Gmeb1 (Glucocorticoid modulatory element-binding protein 1), Rattus norvegicus [Q9QUZ8]

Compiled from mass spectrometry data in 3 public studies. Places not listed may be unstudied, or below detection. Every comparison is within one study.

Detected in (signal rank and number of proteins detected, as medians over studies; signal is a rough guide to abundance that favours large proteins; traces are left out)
heart primordium: #4200 of 7200 (1 study)
NR8383 cells: #4000 of 6000 (1 study)
primitive heart tube: #4600 of 7100 (1 study)
INS-1E cells: #7000 of 10000 (1 study)